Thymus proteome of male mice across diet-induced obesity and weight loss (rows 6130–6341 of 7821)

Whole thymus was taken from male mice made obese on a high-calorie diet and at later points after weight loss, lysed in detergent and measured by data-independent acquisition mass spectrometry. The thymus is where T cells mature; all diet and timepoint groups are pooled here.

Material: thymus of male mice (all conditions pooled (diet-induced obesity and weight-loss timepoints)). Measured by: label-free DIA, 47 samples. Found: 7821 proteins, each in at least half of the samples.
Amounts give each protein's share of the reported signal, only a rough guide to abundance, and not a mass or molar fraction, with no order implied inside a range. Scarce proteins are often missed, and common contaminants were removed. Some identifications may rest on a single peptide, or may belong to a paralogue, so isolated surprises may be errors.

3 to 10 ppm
{"gene_name": "Abcd2", "protein_name": "ATP-binding cassette sub-family D member 2"}
{"gene_name": "Acbd6", "protein_name": "Acyl-CoA-binding domain-containing protein 6"}
{"gene_name": "Aff1", "protein_name": "AF4/FMR2 family member 1"}
{"gene_name": "Aff3", "protein_name": "AF4/FMR2 family member 3"}
{"gene_name": "Akap1", "protein_name": "A-kinase anchor protein 1, mitochondrial"}
{"gene_name": "Alg3", "protein_name": "Dol-P-Man:Man(5)GlcNAc(2)-PP-Dol alpha-1,3-mannosyltransferase"}
{"gene_name": "Ammecr1l", "protein_name": "AMMECR1-like protein"}
{"gene_name": "Anapc10", "protein_name": "Anaphase-promoting complex subunit 10"}
{"gene_name": "Aph1a", "protein_name": "Gamma-secretase subunit APH-1A"}
{"gene_name": "Arl2bp", "protein_name": "ADP-ribosylation factor-like protein 2-binding protein"}
{"gene_name": "Arl5c", "protein_name": "ADP-ribosylation factor-like protein 5C"}
{"gene_name": "Armh3", "protein_name": "Armadillo-like helical domain-containing protein 3"}
{"gene_name": "Asb6", "protein_name": "Ankyrin repeat and SOCS box protein 6"}
{"gene_name": "Atg101", "protein_name": "Autophagy-related protein 101"}
{"gene_name": "Atg16l1", "protein_name": "Autophagy-related protein 16-1"}
{"gene_name": "Atg4a", "protein_name": "Cysteine protease ATG4A"}
{"gene_name": "Atp6ap2", "protein_name": "Renin receptor"}
{"gene_name": "B4galt7", "protein_name": "Beta-1,4-galactosyltransferase 7"}
{"gene_name": "Bcr", "protein_name": "Breakpoint cluster region protein"}
{"gene_name": "Birc2", "protein_name": "Baculoviral IAP repeat-containing protein 2"}
{"gene_name": "Bloc1s2", "protein_name": "Biogenesis of lysosome-related organelles complex 1 subunit 2"}
{"gene_name": "Bmal1", "protein_name": "Basic helix-loop-helix ARNT-like protein 1"}
{"gene_name": "Brf1", "protein_name": "Transcription factor IIIB 90 kDa subunit"}
{"gene_name": "Brip1", "protein_name": "Fanconi anemia group J protein homolog"}
{"gene_name": "C2cd5", "protein_name": "C2 domain-containing protein 5"}
{"gene_name": "C8g", "protein_name": "Complement component C8 gamma chain"}
{"gene_name": "Camkk1", "protein_name": "Calcium/calmodulin-dependent protein kinase kinase 1"}
{"gene_name": "Cars2", "protein_name": "Probable cysteine--tRNA ligase, mitochondrial"}
{"gene_name": "Casp9", "protein_name": "Caspase-9"}
{"gene_name": "Ccdc174", "protein_name": "Coiled-coil domain-containing protein 174"}
{"gene_name": "Ccdc90b", "protein_name": "Coiled-coil domain-containing protein 90B, mitochondrial"}
{"gene_name": "Cdc34", "protein_name": "Ubiquitin-conjugating enzyme E2 R1"}
{"gene_name": "Cdca3", "protein_name": "Cell division cycle-associated protein 3"}
{"gene_name": "Cdca5", "protein_name": "Sororin"}
{"gene_name": "Cds1", "protein_name": "Phosphatidate cytidylyltransferase 1"}
{"gene_name": "Cenpp", "protein_name": "Centromere protein P"}
{"gene_name": "Cep131", "protein_name": "Centrosomal protein of 131 kDa"}
{"gene_name": "Cep135", "protein_name": "Centrosomal protein of 135 kDa"}
{"gene_name": "Ciao3", "protein_name": "Cytosolic iron-sulfur assembly component 3"}
{"gene_name": "Clpb", "protein_name": "Mitochondrial disaggregase"}
{"gene_name": "Col7a1", "protein_name": "Collagen alpha-1(VII) chain"}
{"gene_name": "Coro2b", "protein_name": "Coronin-2B"}
{"gene_name": "Ctnnd2", "protein_name": "Catenin delta-2"}
{"gene_name": "Cttnbp2nl", "protein_name": "CTTNBP2 N-terminal-like protein"}
{"gene_name": "Cyp2d11", "protein_name": "Cytochrome P450 2D11"}
{"gene_name": "Dbn1", "protein_name": "Drebrin"}
{"gene_name": "Dcaf5", "protein_name": "DDB1- and CUL4-associated factor 5"}
{"gene_name": "Ddhd1", "protein_name": "Phospholipase DDHD1"}
{"gene_name": "Dennd2b", "protein_name": "DENN domain-containing protein 2B"}
{"gene_name": "Dennd3", "protein_name": "DENN domain-containing protein 3"}
{"gene_name": "Diaph2", "protein_name": "Protein diaphanous homolog 2"}
{"gene_name": "Dmxl1", "protein_name": "DmX-like protein 1"}
{"gene_name": "Dnajb2", "protein_name": "DnaJ homolog subfamily B member 2"}
{"gene_name": "Dock1", "protein_name": "Dedicator of cytokinesis protein 1"}
{"gene_name": "Dock6", "protein_name": "Dedicator of cytokinesis protein 6"}
{"gene_name": "Dph7", "protein_name": "Diphthine methyltransferase"}
{"gene_name": "Dpp8", "protein_name": "Dipeptidyl peptidase 8"}
{"gene_name": "Dtnbp1", "protein_name": "Dysbindin"}
{"gene_name": "Elk4", "protein_name": "ETS domain-containing protein Elk-4"}
{"gene_name": "Elovl6", "protein_name": "Very long chain fatty acid elongase 6"}
{"gene_name": "Eno2", "protein_name": "Gamma-enolase"}
{"gene_name": "Enpp5", "protein_name": "Ectonucleotide pyrophosphatase/phosphodiesterase family member 5"}
{"gene_name": "Fam168b", "protein_name": "Myelin-associated neurite-outgrowth inhibitor"}
{"gene_name": "Fanci", "protein_name": "Fanconi anemia group I protein homolog"}
{"gene_name": "Fchsd1", "protein_name": "F-BAR and double SH3 domains protein 1"}
{"gene_name": "Fcsk", "protein_name": "L-fucose kinase"}
{"gene_name": "Foxp4", "protein_name": "Forkhead box protein P4"}
{"gene_name": "Fut8", "protein_name": "Alpha-(1,6)-fucosyltransferase"}
{"gene_name": "Gcc2", "protein_name": "GRIP and coiled-coil domain-containing protein 2"}
{"gene_name": "Gfm2", "protein_name": "Ribosome-releasing factor 2, mitochondrial"}
{"gene_name": "Glt8d1", "protein_name": "Glycosyltransferase 8 domain-containing protein 1"}
{"gene_name": "Gpatch8", "protein_name": "G patch domain-containing protein 8"}
{"gene_name": "Gpc4", "protein_name": "Glypican-4"}
{"gene_name": "Gpr89", "protein_name": "Golgi pH regulator"}
{"gene_name": "Gpsm1", "protein_name": "G-protein-signaling modulator 1"}
{"gene_name": "Gpx7", "protein_name": "Glutathione peroxidase 7"}
{"gene_name": "Gys2", "protein_name": "Glycogen [starch] synthase, liver"}
{"gene_name": "Herc2", "protein_name": "E3 ubiquitin-protein ligase HERC2"}
{"gene_name": "Hltf", "protein_name": "Helicase-like transcription factor"}
{"gene_name": "Hycc2", "protein_name": "Hyccin 2"}
{"gene_name": "Idua", "protein_name": "Alpha-L-iduronidase"}
{"gene_name": "Ift20", "protein_name": "Intraflagellar transport protein 20 homolog"}
{"gene_name": "Igfbp7", "protein_name": "Insulin-like growth factor-binding protein 7"}
{"gene_name": "Il2ra", "protein_name": "Interleukin-2 receptor subunit alpha"}
{"gene_name": "Ipo13", "protein_name": "Importin-13"}
{"gene_name": "Ipo8", "protein_name": "Importin-8"}
{"gene_name": "Iscu", "protein_name": "Iron-sulfur cluster assembly enzyme ISCU"}
{"gene_name": "Itga7", "protein_name": "Integrin alpha-7"}
{"gene_name": "Itgb7", "protein_name": "Integrin beta-7"}
{"gene_name": "Itpkc", "protein_name": "Inositol-trisphosphate 3-kinase C"}
{"gene_name": "Jmjd1c", "protein_name": "Probable JmjC domain-containing histone demethylation protein 2C"}
{"gene_name": "Kansl3", "protein_name": "KAT8 regulatory NSL complex subunit 3"}
{"gene_name": "Kdm6a", "protein_name": "Lysine-specific demethylase 6A"}
{"gene_name": "Kif18b", "protein_name": "Kinesin-like protein KIF18B"}
{"gene_name": "Kif3b", "protein_name": "Kinesin-like protein KIF3B"}
{"gene_name": "Klhl22", "protein_name": "Kelch-like protein 22"}
{"gene_name": "Kxd1", "protein_name": "KxDL motif-containing protein 1"}
{"gene_name": "Mad2l1bp", "protein_name": "MAD2L1-binding protein"}
{"gene_name": "Malt1", "protein_name": "Mucosa-associated lymphoid tissue lymphoma translocation protein 1 homolog"}
{"gene_name": "Map2k5", "protein_name": "Dual specificity mitogen-activated protein kinase kinase 5"}
{"gene_name": "Map3k20", "protein_name": "Mitogen-activated protein kinase kinase kinase 20"}
{"gene_name": "Map3k7", "protein_name": "Mitogen-activated protein kinase kinase kinase 7"}
{"gene_name": "Mapkap1", "protein_name": "Target of rapamycin complex 2 subunit MAPKAP1"}
{"gene_name": "Mcrs1", "protein_name": "Microspherule protein 1"}
{"gene_name": "Mettl1", "protein_name": "tRNA (guanine-N(7)-)-methyltransferase"}
{"gene_name": "Mettl2", "protein_name": "tRNA N(3)-cytidine methyltransferase METTL2"}
{"gene_name": "Mlkl", "protein_name": "Mixed lineage kinase domain-like protein"}
{"gene_name": "Mns1", "protein_name": "Meiosis-specific nuclear structural protein 1"}
{"gene_name": "Mphosph8", "protein_name": "M-phase phosphoprotein 8"}
{"gene_name": "Mrps25", "protein_name": "Small ribosomal subunit protein mS25"}
{"gene_name": "Mthfr", "protein_name": "Methylenetetrahydrofolate reductase (NADPH)"}
{"gene_name": "Mtmr10", "protein_name": "Myotubularin-related protein 10"}
{"gene_name": "Mtmr9", "protein_name": "Myotubularin-related protein 9"}
{"gene_name": "Mtrf1l", "protein_name": "Peptide chain release factor 1-like, mitochondrial"}
{"gene_name": "Mybpc2", "protein_name": "Myosin-binding protein C, fast-type"}
{"gene_name": "Nfix", "protein_name": "Nuclear factor 1 X-type"}
{"gene_name": "Nlrp9a", "protein_name": "NACHT, LRR and PYD domains-containing protein 9A"}
{"gene_name": "Nme4", "protein_name": "Nucleoside diphosphate kinase, mitochondrial"}
{"gene_name": "Nmt2", "protein_name": "Glycylpeptide N-tetradecanoyltransferase 2"}
{"gene_name": "Nol12", "protein_name": "Nucleolar protein 12"}
{"gene_name": "Ogfod1", "protein_name": "Prolyl 3-hydroxylase OGFOD1"}
{"gene_name": "Osbpl1a", "protein_name": "Oxysterol-binding protein-related protein 1"}
{"gene_name": "Pagr1a", "protein_name": "PAXIP1-associated glutamate-rich protein 1A"}
{"gene_name": "Palmd", "protein_name": "Palmdelphin"}
{"gene_name": "Pam", "protein_name": "Peptidyl-glycine alpha-amidating monooxygenase"}
{"gene_name": "Patl1", "protein_name": "Protein PAT1 homolog 1"}
{"gene_name": "Pcolce", "protein_name": "Procollagen C-endopeptidase enhancer 1"}
{"gene_name": "Pcp4l1", "protein_name": "Purkinje cell protein 4-like protein 1"}
{"gene_name": "Phactr4", "protein_name": "Phosphatase and actin regulator 4"}
{"gene_name": "Phf21a", "protein_name": "PHD finger protein 21A"}
{"gene_name": "Phospho2", "protein_name": "Pyridoxal phosphate phosphatase PHOSPHO2"}
{"gene_name": "Pip5k1a", "protein_name": "Phosphatidylinositol 4-phosphate 5-kinase type-1 alpha"}
{"gene_name": "Plxnc1", "protein_name": "Plexin-C1"}
{"gene_name": "Plxnd1", "protein_name": "Plexin-D1"}
{"gene_name": "Podxl", "protein_name": "Podocalyxin"}
{"gene_name": "Pole2", "protein_name": "DNA polymerase epsilon subunit 2"}
{"gene_name": "Polk", "protein_name": "DNA polymerase kappa"}
{"gene_name": "Polr3c", "protein_name": "DNA-directed RNA polymerase III subunit RPC3"}
{"gene_name": "Pphln1", "protein_name": "Periphilin-1"}
{"gene_name": "Procr", "protein_name": "Endothelial protein C receptor"}
{"gene_name": "Psmc3ip", "protein_name": "Homologous-pairing protein 2 homolog"}
{"gene_name": "Ptbp2", "protein_name": "Polypyrimidine tract-binding protein 2"}
{"gene_name": "Rasa4", "protein_name": "Ras GTPase-activating protein 4"}
{"gene_name": "Rbm12b1", "protein_name": "RNA-binding protein 12B-A"}
{"gene_name": "Rfx3", "protein_name": "Transcription factor RFX3"}
{"gene_name": "Rfx5", "protein_name": "DNA-binding protein Rfx5"}
{"gene_name": "Rhbdl2", "protein_name": "Rhomboid-related protein 2"}
{"gene_name": "Rnpc3", "protein_name": "RNA-binding region-containing protein 3"}
{"gene_name": "Scarb1", "protein_name": "Scavenger receptor class B member 1"}
{"gene_name": "Sdf2", "protein_name": "Stromal cell-derived factor 2"}
{"gene_name": "Selenow", "protein_name": "Selenoprotein W"}
{"gene_name": "Serinc3", "protein_name": "Serine incorporator 3"}
{"gene_name": "Setd2", "protein_name": "Histone-lysine N-methyltransferase SETD2"}
{"gene_name": "Sft2d2", "protein_name": "Vesicle transport protein SFT2B"}
{"gene_name": "Sh2d2a", "protein_name": "SH2 domain-containing protein 2A"}
{"gene_name": "Sidt2", "protein_name": "SID1 transmembrane family member 2"}
{"gene_name": "Slain2", "protein_name": "SLAIN motif-containing protein 2"}
{"gene_name": "Slc23a2", "protein_name": "Solute carrier family 23 member 2"}
{"gene_name": "Slc25a40", "protein_name": "Mitochondrial glutathione transporter SLC25A40"}
{"gene_name": "Slc35d1", "protein_name": "Nucleotide sugar transporter SLC35D1"}
{"gene_name": "Slc39a7", "protein_name": "Zinc transporter SLC39A7"}
{"gene_name": "Slc50a1", "protein_name": "Sugar transporter SWEET1"}
{"gene_name": "Slfn9", "protein_name": "Schlafen family member 9"}
{"gene_name": "Smpx", "protein_name": "Small muscular protein"}
{"gene_name": "Snrnp48", "protein_name": "U11/U12 small nuclear ribonucleoprotein 48 kDa protein"}
{"gene_name": "Snta1", "protein_name": "Alpha-1-syntrophin"}
{"gene_name": "Sntb1", "protein_name": "Beta-1-syntrophin"}
{"gene_name": "Snx33", "protein_name": "Sorting nexin-33"}
{"gene_name": "Sox4", "protein_name": "Transcription factor SOX-4"}
{"gene_name": "Spindoc", "protein_name": "Spindlin interactor and repressor of chromatin-binding protein"}
{"gene_name": "Srgn", "protein_name": "Serglycin"}
{"gene_name": "St14", "protein_name": "Suppressor of tumorigenicity 14 protein homolog"}
{"gene_name": "Stat4", "protein_name": "Signal transducer and activator of transcription 4"}
{"gene_name": "Stau2", "protein_name": "Double-stranded RNA-binding protein Staufen homolog 2"}
{"gene_name": "Sufu", "protein_name": "Suppressor of fused homolog"}
{"gene_name": "Tacc2", "protein_name": "Transforming acidic coiled-coil-containing protein 2"}
{"gene_name": "Taf13", "protein_name": "Transcription initiation factor TFIID subunit 13"}
{"gene_name": "Tatdn1", "protein_name": "Deoxyribonuclease TATDN1"}
{"gene_name": "Tbc1d24", "protein_name": "TBC1 domain family member 24"}
{"gene_name": "Tbc1d8b", "protein_name": "TBC1 domain family member 8B"}
{"gene_name": "Tdrd7", "protein_name": "Tudor domain-containing protein 7"}
{"gene_name": "Tex2", "protein_name": "Testis-expressed protein 2"}
{"gene_name": "Tgfbr1", "protein_name": "TGF-beta receptor type-1"}
{"gene_name": "Timmdc1", "protein_name": "Complex I assembly factor TIMMDC1, mitochondrial"}
{"gene_name": "Tm6sf1", "protein_name": "Transmembrane 6 superfamily member 1"}
{"gene_name": "Tmem167b", "protein_name": "Protein kish-B"}
{"gene_name": "Tmod2", "protein_name": "Tropomodulin-2"}
{"gene_name": "Tpcn1", "protein_name": "Two pore calcium channel protein 1"}
{"gene_name": "Trim26", "protein_name": "Tripartite motif-containing protein 26"}
{"gene_name": "Trim34a", "protein_name": "E3 ubiquitin-protein ligase TRIM34A"}
{"gene_name": "Trim72", "protein_name": "Tripartite motif-containing protein 72"}
{"gene_name": "Tsen54", "protein_name": "tRNA-splicing endonuclease subunit Sen54"}
{"gene_name": "Tspyl1", "protein_name": "Testis-specific Y-encoded-like protein 1"}
{"gene_name": "Ung", "protein_name": "Uracil-DNA glycosylase"}
{"gene_name": "Vav2", "protein_name": "Guanine nucleotide exchange factor VAV2"}
{"gene_name": "Vti1a", "protein_name": "Vesicle transport through interaction with t-SNAREs homolog 1A"}
{"gene_name": "Wdr7", "protein_name": "WD repeat-containing protein 7"}
{"gene_name": "Xiap", "protein_name": "E3 ubiquitin-protein ligase XIAP"}
{"gene_name": "Xpnpep2", "protein_name": "Xaa-Pro aminopeptidase 2"}
{"gene_name": "Zdhhc17", "protein_name": "Palmitoyltransferase ZDHHC17"}
{"gene_name": "Zfand2b", "protein_name": "AN1-type zinc finger protein 2B"}
{"gene_name": "Zhx2", "protein_name": "Zinc fingers and homeoboxes protein 2"}
{"gene_name": "Zhx3", "protein_name": "Zinc fingers and homeoboxes protein 3"}
{"gene_name": "Zmym3", "protein_name": "Zinc finger MYM-type protein 3"}
{"gene_name": "Zmym4", "protein_name": "Zinc finger MYM-type protein 4"}
{"gene_name": "Znf131", "protein_name": "Zinc finger protein 131"}
{"gene_name": "Znf511", "protein_name": "Zinc finger protein 511"}
{"gene_name": "Znf524", "protein_name": "Zinc finger protein 524"}
{"gene_name": "Znf865", "protein_name": "Zinc finger protein 865"}
{"gene_name": "Znf879", "protein_name": "Zinc finger protein 879"}
{"gene_name": "Znhit6", "protein_name": "Box C/D snoRNA protein 1"}
{"gene_name": "Zwilch", "protein_name": "Protein zwilch homolog"}